## MECR Enoyl-[acyl-carrier-protein] reductase, mitochondrial, Homo sapiens (entries 1 to 279 of 559)

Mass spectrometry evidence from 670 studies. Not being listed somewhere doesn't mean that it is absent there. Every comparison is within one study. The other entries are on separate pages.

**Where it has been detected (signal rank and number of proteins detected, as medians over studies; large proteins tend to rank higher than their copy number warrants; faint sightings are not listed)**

- soleus muscle — no. 770 of 4700 (2 studies, 660 to 870)
- left atrium — no. 870 of 5300 (1 study)
- iPSC-derived midbrain progenitor cells — no. 1000 of 6700 (1 study)
- interventricular septum — no. 920 of 5400 (1 study)
- skin tumor — no. 1000 of 6500 (1 study)
- myocardium — no. 680 of 2800 (1 study)
- type 2 skeletal muscle fibers — no. 620 of 1900 (1 study)
- right atrium — no. 1000 of 5200 (2 studies, 860 to 1200)
- NCI-H660 cells — no. 1400 of 9500 (1 study)
- type 1 skeletal muscle fibers — no. 630 of 1900 (1 study)
- valve interstitial cells — no. 1300 of 7600 (1 study)
- DAOY cells — no. 1300 of 7000 (1 study)
- occipital artery — no. 1000 of 4200 (1 study)
- 2-cell embryo — no. 1200 of 6100 (1 study)
- left ventricle — no. 1200 of 5000 (5 studies, 690 to 2200)
- entorhinal cortex — no. 1200 of 4800 (1 study)
- heart left ventricle — no. 1300 of 5500 (3 studies, 1100 to 1500)
- frontal cortex — no. 1100 of 3700 (4 studies, 960 to 1400)
- right ventricle myocardium — no. 910 of 2600 (1 study)
- cerebral cortex — no. 1300 of 5500 (4 studies, 660 to 2100)
- choroid plexus organoids — no. 1500 of 6300 (1 study)
- MD55A3 cells — no. 1600 of 7700 (1 study)
- perirhinal cortex — no. 1300 of 4900 (1 study)
- sensorimotor cortex — no. 1100 of 3200 (1 study)
- CA1 region of hippocampus — no. 1400 of 5300 (1 study)
- prostate cancer cells — no. 2000 of 9600 (1 study)
- hippocampus — no. 1300 of 4200 (3 studies, 1300 to 2000)
- AML cells — no. 1600 of 5800 (4 studies, 1400 to 1900)
- Purkinje cells — no. 1200 of 3400 (1 study)
- heart — no. 1200 of 3500 (4 studies, 1000 to 1800)
- muscle-tendon tissue — no. 1100 of 3000 (1 study)
- skeletal muscle fibers — no. 1000 of 2400 (4 studies, 690 to 1300)
- left ventricle myocardium — no. 1100 of 2700 (2 studies, 960 to 1200)
- cultured adipocytes — no. 1600 of 6000 (1 study)
- lung adenocarcinoma cells — no. 1800 of 7100 (2 studies, 1100 to 2400)
- middle temporal gyrus — no. 1200 of 3200 (1 study)
- NCI-H23 cells — no. 1700 of 6100 (2 studies, 1600 to 1800)
- liver spheroids — no. 1700 of 5900 (1 study)
- thoracic aorta — no. 1800 of 6800 (1 study)
- MFM223 and MDA-MB-231 cells — no. 1800 of 6900 (1 study)
- skeletal muscle — no. 1100 of 2400 (12 studies, middle half 660 to 1500)
- germinal vesicle oocytes — no. 1700 of 6000 (1 study)
- white matter — no. 1600 of 5200 (2 studies)
- LPS141 cells — no. 1800 of 6600 (1 study)
- subcutaneous adipose tissue — no. 1600 of 4800 (2 studies, 1300 to 1800)
- patient-derived tumoroids — no. 1900 of 6600 (1 study)
- Capan-2 cells — no. 1600 of 4900 (1 study)
- proximal tubular epithelial cells — no. 1900 of 6400 (1 study)
- LP-1 cells — no. 2100 of 8100 (1 study)
- bile duct — no. 1600 of 4600 (1 study)
- temporal artery — no. 1500 of 4200 (1 study)
- bone marrow plasma cells — no. 1700 of 4900 (2 studies, 1400 to 2000)
- craniopharyngioma — no. 1800 of 5300 (1 study)
- HEK293T cells (Homo sapiens with Severe acute respiratory syndrome coronavirus 2) — no. 1800 of 5200 (1 study)
- renal proximal tubular epithelial cells — no. 2000 of 6400 (1 study)
- Merkel cell carcinoma xenograft tumor (Homo sapiens with Mus musculus) — no. 2600 of 11000 (1 study)
- N/TERT-1 keratinocytes — no. 2100 of 6900 (1 study)
- LNCaP cells — no. 2000 of 6100 (6 studies, 1200 to 2800)
- iPSC-derived dopaminergic neurons — no. 2400 of 8800 (1 study)
- prefrontal cortex — no. 2300 of 8500 (1 study)
- renal proximal tubular epithelial cells (Homo sapiens with BK polyomavirus) — no. 2000 of 6400 (1 study)
- KMS-34 cells — no. 1700 of 4700 (1 study)
- U1 cells (Homo sapiens with Human immunodeficiency virus 1) — no. 2100 of 6400 (1 study)
- LX-2 cells — no. 2200 of 7300 (2 studies, 1900 to 2500)
- UPMM2 cells — no. 1400 of 3000 (1 study)
- mobilized peripheral blood CD34+ cells — no. 2400 of 8300 (1 study)
- SK-N-BE(2) cells — no. 2300 of 7600 (1 study)
- prostate cancer organoids — no. 2200 of 7100 (1 study)
- colon goblet cells — no. 2200 of 6800 (1 study)
- LNCaP AI cells — no. 2200 of 6700 (1 study)
- sperm — no. 1900 of 5000 (4 studies, 1200 to 3400)
- UPMM3 cells — no. 1500 of 3200 (1 study)
- differentiated neurons — no. 1500 of 3200 (1 study)
- induced hepatocytes — no. 2000 of 5900 (1 study)
- astrocytes (Homo sapiens with Human immunodeficiency virus 1 with Severe acute respiratory syndrome coronavirus 2) — no. 2000 of 5600 (1 study)
- lymphoma cell lines — no. 2600 of 9100 (1 study)
- OPM-2 cells — no. 2400 of 8100 (1 study)
- prostate tumor orthograft (Homo sapiens with Mus musculus) — no. 1500 of 3000 (1 study)
- breast tumor — no. 1800 of 4600 (3 studies, 1100 to 4000)
- adipocytes — no. 1700 of 3700 (2 studies, 1300 to 2000)
- T2 cells — no. 1900 of 4700 (1 study)
- primary hepatocytes — no. 2000 of 5400 (2 studies, 1500 to 2600)
- OVCAR-8 cells — no. 2200 of 6300 (2 studies, 2100 to 2300)
- KM12C cells — no. 2300 of 6800 (1 study)
- AMO-1 cells — no. 2000 of 5300 (1 study)
- substantia nigra — no. 2000 of 5000 (2 studies, 1000 to 2900)
- RH36 cells — no. 1800 of 4300 (1 study)
- adrenal medulla — no. 1400 of 2400 (1 study)
- IMR-90 cells — no. 2400 of 7500 (1 study)
- lung tumor — no. 2300 of 6800 (2 studies, 1700 to 3000)
- right atrial appendage — no. 1800 of 3900 (1 study)
- pericytes — no. 2300 of 6500 (1 study)
- enteroids — no. 2300 of 6300 (1 study)
- lung — no. 2700 of 8800 (3 studies, 2700 to 3200)
- hepatocyte spheroids — no. 1600 of 3200 (3 studies, 1400 to 2300)
- dentate gyrus — no. 2000 of 4900 (1 study)
- T-ALL cells — no. 2500 of 7500 (1 study)
- trophectoderm-like cells — no. 2700 of 8600 (1 study)
- colon organoids — no. 2500 of 7500 (1 study)
- EBC-1 cells — no. 2500 of 7100 (1 study)
- transplanted colon organoids — no. 2000 of 4700 (1 study)
- kidney tubular epithelial cells — no. 2900 of 9200 (1 study)
- occipital cortex — no. 1800 of 3800 (1 study)
- oocytes — no. 1300 of 1900 (1 study)
- HBLAK cells — no. 1500 of 2400 (1 study)
- iPSC-derived myoblasts — no. 2300 of 5700 (1 study)
- iPSC-derived cardiomyocytes — no. 2400 of 6200 (5 studies, 1800 to 3000)
- JJN-3 cells — no. 2800 of 8400 (1 study)
- kidney cortex — no. 2100 of 4600 (2 studies, 2000 to 2200)
- dorsolateral prefrontal cortex — no. 1600 of 2800 (1 study)
- HepaRG cells — no. 1500 of 2300 (2 studies, 1400 to 1500)
- astrocytes (Homo sapiens with Severe acute respiratory syndrome coronavirus 2) — no. 2300 of 5600 (1 study)
- pericytes (Homo sapiens with Human immunodeficiency virus 1 with Severe acute respiratory syndrome coronavirus 2) — no. 2500 of 6500 (1 study)
- vertebra bone marrow — no. 2300 of 5400 (1 study)
- placenta — no. 1500 of 2500 (1 study)
- pericytes (Homo sapiens with Severe acute respiratory syndrome coronavirus 2) — no. 2500 of 6500 (1 study)
- astrocytes — no. 2300 of 5600 (1 study)
- low-grade serous ovarian carcinoma cell lines — no. 2300 of 5500 (1 study)
- exocrine pancreas parenchyma — no. 2400 of 5900 (1 study)
- leukemic stem/progenitor cells — no. 2700 of 7800 (1 study)
- parietal cortex — no. 1900 of 3700 (1 study)
- jejunal enteroids — no. 2600 of 6700 (1 study)
- neural stem cells — no. 2900 of 8400 (2 studies, 1600 to 4200)
- SW1463 cells — no. 2900 of 8600 (1 study)
- induced neurons — no. 2700 of 7600 (3 studies, 1500 to 3900)
- hepatocytes — no. 2000 of 4100 (7 studies, 1500 to 2400)
- liver — no. 2200 of 4900 (15 studies, middle half 1900 to 2800)
- cerebellum — no. 1900 of 3700 (3 studies, 1700 to 2400)
- pheochromocytoma cells — no. 1900 of 3600 (1 study)
- A431 cells — no. 2800 of 7900 (3 studies, 1600 to 3500)
- QBI-293 cells — no. 2700 of 7000 (1 study)
- TEX cells — no. 2600 of 6800 (1 study)
- monocyte-derived macrophages — no. 2400 of 5800 (4 studies, 1200 to 3400)
- iPSC-derived podocytes — no. 1900 of 3400 (1 study)
- iPSC-derived retinal pigment epithelium — no. 2800 of 7600 (1 study)
- 451Lu cells — no. 2000 of 4000 (1 study)
- endometrium — no. 2000 of 4000 (1 study)
- MV4-11 cells — no. 2700 of 6700 (5 studies, 1700 to 3700)
- temporal cortex — no. 2400 of 5300 (1 study)
- SF188 cells — no. 1700 of 2800 (1 study)
- intestinal epithelial cell monolayers — no. 2400 of 5500 (1 study)
- imBMEP-A cells — no. 1900 of 3500 (1 study)
- KM12SM cells — no. 2700 of 6700 (1 study)
- cultured cancer cells — no. 3000 of 8300 (1 study)
- kidney tubulointerstitium — no. 2700 of 6800 (1 study)
- granulosa cells — no. 2100 of 4000 (2 studies, 1800 to 2400)
- visceral adipose tissue — no. 1700 of 2500 (1 study)
- MEG-01 cells — no. 2900 of 7300 (2 studies, 2500 to 3200)
- peripheral blood mononuclear cells — no. 2600 of 5900 (2 studies, 2500 to 2600)
- pelvis bone marrow — no. 2500 of 5500 (1 study)
- bladder cancer cell lines — no. 2300 of 4900 (1 study)
- synovial membrane — no. 2800 of 7000 (1 study)
- U-87 MG cells — no. 3000 of 7900 (2 studies)
- Kasumi-1 cells — no. 2400 of 5200 (2 studies, 2100 to 2800)
- NCI-H1975 cells — no. 3000 of 7900 (1 study)
- colorectal cancer organoids — no. 2700 of 6200 (3 studies, 1800 to 3500)
- SUM159PT cells — no. 2800 of 6800 (2 studies, 2700 to 2900)
- NCI-H2030 cells — no. 2700 of 6200 (1 study)
- THP-1 macrophages (Homo sapiens with Vaccinia virus) — no. 2900 of 7200 (1 study)
- U-937 cells — no. 2700 of 6100 (4 studies, 1600 to 3900)
- Panc 10.05 cells — no. 2500 of 5500 (1 study)
- iPSC-derived macrophages — no. 3300 of 9100 (1 study)
- coronary artery endothelial cells — no. 2400 of 4800 (2 studies, 1900 to 2800)
- RPMI-8226 cells — no. 2700 of 6200 (2 studies, 2600 to 2800)
- rectal cancer — no. 2200 of 4000 (1 study)
- premotor cortex — no. 2100 of 3700 (1 study)
- MM.1S cells — no. 2600 of 5600 (8 studies, middle half 2500 to 3300)
- head and neck squamous cell carcinoma tumor — no. 3300 of 9200 (1 study)
- myotubes — no. 2400 of 4800 (1 study)
- limbal epithelial stem cells — no. 2200 of 4100 (1 study)
- THP-1 macrophages — no. 2600 of 5600 (3 studies, 860 to 3100)
- Ewing sarcoma cells — no. 3000 of 7300 (1 study)
- SNU-C5 cells (Homo sapiens with Escherichia coli) — no. 3400 of 9100 (1 study)
- CD8+ CAR-T cells — no. 2800 of 6400 (1 study)
- differentiated neural progenitor cells — no. 2700 of 5900 (1 study)
- kidney — no. 2100 of 3600 (6 studies, 1600 to 3000)
- NCI-H929 cells — no. 3300 of 8500 (1 study)
- neuroepithelial stem cells — no. 2000 of 3200 (1 study)
- skin organoid epidermis — no. 3000 of 7100 (1 study)
- pancreas — no. 2800 of 6300 (2 studies, 2600 to 3100)
- A549 cells (Homo sapiens with Influenza A virus) — no. 3300 of 8600 (3 studies, 2500 to 3700)
- cardiac organoids — no. 2600 of 5200 (2 studies, 2500 to 2700)
- LGG275 astrocytoma cells — no. 2600 of 5300 (1 study)
- iPSC-derived endothelial cells — no. 3000 of 6700 (1 study)
- iPSC-derived astrocytes (Homo sapiens with JC polyomavirus) — no. 3100 of 7600 (1 study)
- motor cortex — no. 2000 of 3000 (1 study)
- H441 cells — no. 3200 of 7600 (3 studies, 1600 to 3400)
- OKF6/TERT1 cells — no. 2300 of 4100 (1 study)
- SNU-C5 cells — no. 3200 of 8000 (1 study)
- Hs 578T cells — no. 2800 of 5800 (1 study)
- OCI-AML3 cells — no. 2600 of 5200 (2 studies, 1800 to 3500)
- brain — no. 2500 of 4700 (5 studies, 820 to 4300)
- HEL cells — no. 2700 of 5500 (1 study)
- acute myeloid leukemia cells — no. 2400 of 4300 (1 study)
- intestinal organoid monolayers (Homo sapiens with microbial community) — no. 2900 of 6300 (1 study)
- placental villi — no. 2100 of 3200 (1 study)
- jejunal enterocytes — no. 2900 of 6200 (1 study)
- HL-60 cells — no. 2700 of 5400 (3 studies, 1800 to 3400)
- midbrain organoids — no. 2900 of 6300 (1 study)
- KM12 cells — no. 2800 of 5500 (2 studies, 2700 to 2800)
- bone marrow mesenchymal stromal cells — no. 2600 of 4800 (2 studies, 1800 to 3400)
- HaCaT cells (Homo sapiens with Human alphaherpesvirus 1) — no. 2800 of 5800 (1 study)
- jejunal mucosa — no. 3000 of 6400 (1 study)
- hematopoietic stem cells — no. 2200 of 3500 (1 study)
- SW480 cells — no. 3300 of 7900 (5 studies, 2300 to 4000)
- MDA-MB-231 cells — no. 3000 of 6300 (12 studies, middle half 2600 to 3600)
- SK-MEL-2 cells — no. 3400 of 8000 (1 study)
- mesangial cells — no. 3100 of 6800 (1 study)
- fibroblasts (Homo sapiens with Human betaherpesvirus 5) — no. 3100 of 6900 (1 study)
- PC-3 cells — no. 3200 of 7200 (6 studies, 2200 to 4600)
- DKFZ-BT40 cells — no. 2900 of 5600 (1 study)
- OECM-1 cells — no. 3100 of 6700 (1 study)
- pancreatic stroma — no. 2800 of 5300 (1 study)
- DKFZ-BT66 cells — no. 2900 of 5700 (1 study)
- melanoma — no. 3300 of 7300 (3 studies, 2500 to 3500)
- embryonic stem cells — no. 3600 of 9000 (3 studies, 3400 to 4400)
- bone marrow mesenchymal stem cells — no. 3200 of 7100 (1 study)
- mammary epithelial and breast cancer cell lines — no. 2500 of 4300 (1 study)
- BT40 cells — no. 2600 of 4600 (1 study)
- 1BR3-hTERT cells — no. 3300 of 7400 (1 study)
- HaCaT cells — no. 2900 of 5800 (5 studies, 940 to 4600)
- colon — no. 2700 of 4800 (3 studies, 2500 to 2800)
- HMy2.C1R cells — no. 3400 of 7700 (1 study)
- Calu-3 cells — no. 3400 of 7400 (2 studies, 2800 to 3900)
- iPSC-derived astrocytes — no. 3200 of 6800 (4 studies, 1500 to 4500)
- skin — no. 2800 of 5200 (1 study)
- PSN1 cells — no. 3700 of 8900 (1 study)
- Ishikawa cells — no. 3200 of 6800 (1 study)
- placental villi (Homo sapiens with Zika virus) — no. 2200 of 3200 (1 study)
- MIA PaCa-2 cells — no. 3100 of 6100 (7 studies, 2400 to 4200)
- pelvis — no. 2900 of 5400 (1 study)
- SNU-387 cells — no. 3100 of 6300 (2 studies, 2500 to 3800)
- Ramos cells — no. 3200 of 6600 (3 studies, 2600 to 3900)
- skull bone marrow — no. 2600 of 4300 (1 study)
- SW620 cells — no. 3300 of 6800 (3 studies, 3100 to 3300)
- SaOS-2 cells — no. 2900 of 5400 (2 studies, 1900 to 3900)
- Expi293F cells — no. 2300 of 3400 (1 study)
- trophoblast stem cells — no. 2900 of 5200 (2 studies, 2700 to 3000)
- skull — no. 2900 of 5100 (1 study)
- osteosarcoma cells — no. 3400 of 7100 (1 study)
- colorectal tumor — no. 3600 of 8000 (2 studies, 3300 to 3900)
- iPSC-derived microglia — no. 3300 of 6700 (2 studies)
- CuFi-5 cells — no. 2400 of 3700 (1 study)
- retinal pigment epithelium — no. 3400 of 7100 (1 study)
- HEK293T cells — no. 3200 of 6300 (23 studies, middle half 2300 to 3600)
- Jurkat cells — no. 3300 of 6800 (9 studies, middle half 2900 to 3900)
- Calu-3 cells (Homo sapiens with Severe acute respiratory syndrome coronavirus 2) — no. 3500 of 7400 (3 studies, 3200 to 3800)
- MCF10A cells — no. 3400 of 7300 (4 studies, 1400 to 5100)
- 22Rv1 cells — no. 3100 of 6000 (5 studies, 3100 to 3600)
- RCC4 cells — no. 3200 of 6300 (1 study)
- oral squamous cell carcinoma — no. 2700 of 4600 (1 study)
- gastric cancer cell lines — no. 3500 of 7500 (1 study)
- pancreatic duct-like organoids — no. 2900 of 5000 (2 studies, 2600 to 3100)
- AGS cells — no. 2900 of 5300 (3 studies, 2300 to 4700)
- HAP1 cells — no. 3400 of 7000 (8 studies, middle half 2800 to 4200)
- HPAF-II cells — no. 2900 of 4900 (1 study)
- luminal progenitor cells — no. 3100 of 5800 (1 study)
- cancer cell lines — no. 3400 of 6900 (2 studies, 3300 to 3500)
- foreskin fibroblasts — no. 3500 of 7200 (1 study)
- LS180 cells — no. 4300 of 11000 (1 study)
- keratinocytes — no. 2600 of 4100 (2 studies, 2500 to 2700)
- Huh7 cells (Homo sapiens with Severe acute respiratory syndrome coronavirus 2) — no. 3600 of 7600 (1 study)
- pancreatic cancer cells — no. 3500 of 7000 (2 studies, 3000 to 4000)
- liver sinusoidal endothelial cells — no. 3400 of 6800 (1 study)
- THP-1 cells (Homo sapiens with Semliki Forest virus) — no. 2900 of 4900 (1 study)
- BT-20 cells — no. 3700 of 8100 (1 study)
- vertebra — no. 3100 of 5700 (1 study)
- giant cell tumor of bone cells — no. 3500 of 7000 (1 study)
- blood outgrowth endothelial cells — no. 3800 of 8300 (1 study)
- colorectal adenoma — no. 3300 of 6300 (2 studies, 2800 to 3700)
- HEK293 cells — no. 3500 of 7200 (21 studies, middle half 3200 to 4200)
- neutrophils — no. 2900 of 5000 (1 study)
- HUVEC — no. 3600 of 7500 (4 studies, 3500 to 4400)
- brainstem — no. 2600 of 4000 (1 study)
- HT-1080 cells — no. 3900 of 8500 (2 studies, 3000 to 4700)
- thyroid gland — no. 2700 of 4100 (2 studies, 2400 to 3000)
- iPSC-derived midbrain dopaminergic neurons — no. 3400 of 6800 (2 studies, 3100 to 3800)
- BLM cells — no. 3700 of 7700 (1 study)
- ME-1 cells — no. 3200 of 5800 (1 study)